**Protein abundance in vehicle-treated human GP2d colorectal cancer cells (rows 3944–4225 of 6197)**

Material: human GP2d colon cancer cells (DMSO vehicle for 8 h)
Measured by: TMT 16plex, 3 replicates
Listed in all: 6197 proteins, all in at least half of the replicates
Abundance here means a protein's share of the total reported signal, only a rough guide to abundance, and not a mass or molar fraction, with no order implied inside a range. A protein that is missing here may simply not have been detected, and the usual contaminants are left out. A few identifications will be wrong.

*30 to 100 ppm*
AADAT
AAGAB
AAR2
ABHD17B
ABHD6
ACBD6
ACOT13
AGFG2
AGGF1
ANKMY2
AP1S3
AP2S1
AP4E1
ARFIP2
ARHGAP21
ARHGEF5/ARHGEF35
ARID1B
ARL2BP
ARMH3
ASF1B
ATG2A
ATP6AP1
ATP6V0A2
BABAM2
BCL2L14
BLOC1S4
BRAP
C19orf47
CACTIN
CASKIN2
CC2D1B
CCDC137
CCNA2
CCNB2
CCNL2
CD276
CD59
CDC37L1
CDCA8
CDIPT
CDK13
CDK5
CDKN2AIPNL
CDX1
CEP78
CFTR
CHAC2
CHMP3
CLEC16A
CMTR2
CNOT9
COA6
COL6A1
COMMD9
CORO2A
CRIP1
CTDP1
CYB5R2
DCUN1D4
DDX11/DDX12P/DDX11L8
DIS3L
DIS3L2
DNAJB4
DPCD
DPH1
DPP7
DRAP1
DUSP23
EED
EHF
EIF4EBP1
EIPR1
ELF1
ELP6
EMC4
ERG28
ERGIC1
ERI1
ESRP2
EXOSC4
EXT2
F2RL1
FAAH
FAIM
FAM111B
FAM118B
FAM83G
FARS2
FBXO11
FCF1
FER
FIBP
FKBP15
FNBP4
FTL
FXR2
GABPA
GGPS1
GNAQ
GOLM2
GPC1
GRIPAP1
GRPEL2
GSDMB
GTF2A1
HCCS
HDDC2
HEATR5A
HIGD1A/HIGD1C
HMGCR
HNF4A
HNMT
HSPH1
HUS1
ICMT
ING1
INPP1
INTS9
ISCA2
ITGA9
ITM2B
KAT7
KATNA1
KIAA1143
KIAA1191
KIF21A
KLHDC4
L1RE1
LDAH
LGMN
LPCAT4
LRATD2
LRRC8A
LUC7L
MALT1
MAP3K5
MCL1
MEF2D
MFF
MFSD10
MGST2
MINDY3
MPG
MPHOSPH8
MPZL1
MRPL20
MRPL42
MRPL48
MRTFB
MST1R
MTERF3
MTRES1
MTUS1
MYD88
N4BP1
NAA20
NAA40
NAXD
NCBP2
NDUFA2
NDUFAF3
NEDD4
NEK4
NEK6/NEK7
NEPRO
NIPSNAP2
NOMO1
NOP10
NR2F6
NRBP1
NSD1
NUDT4/NUDT4B
OPA3
OSTC
OXNAD1
PANK3
PAPOLG
PARP9
PCBD2
PDLIM2
PDRG1
PEF1
PHETA1
PHKG2
PIGK
PKIB
PKMYT1
PLCH1
POGLUT1
POU2F1
PPM1A
PSTPIP2
PTGR3
PTPRE
PTRHD1
PTTG1IP
QDPR
RAD51AP1
RAD51C
RALBP1
RBMX2
REPIN1
RFC3
RICTOR
RIPK2
RNASET2
RNF220
RPS6KB2
RPTOR
SAP30
SCCPDH
SCFD2
SDHAF4
SEL1L3
SETX
SHROOM3
SIL1
SLC25A19
SLC25A40
SLC26A6
SLC38A2
SLC6A19/SLC6A18
SMG8
SNRNP27
SOAT1
SORL1
SPRYD4
STAMBPL1
STRN4
STX7
SYF2
TAF6
TAF9
TAPBP
TAPT1
TARBP1
TCF20
TDRD3
TICAM2/TMED7
TIMM10
TMEM11
TMEM161A
TMT1A
TMT1B
TMX3
TNK1
TOM1L1
TOM1L2
TPRKB
TRAPPC12
TRIAP1
TSEN54
TSPO
TUBB2A/TUBB2B
TUBB3
TXNL4A
TYMS
TYSND1
UBE2H
UBE2J2
UCKL1
URGCP
USH1C
USP22/USP27X
USP34
UXT
VAMP8
VCPKMT
VIPAS39
VPS52
WAC
WASHC3
WBP4
WDR70
WNK2
YOD1
ZBTB7A
ZFYVE21
ZGPAT
ZMAT2
ZNF703
ZNRD2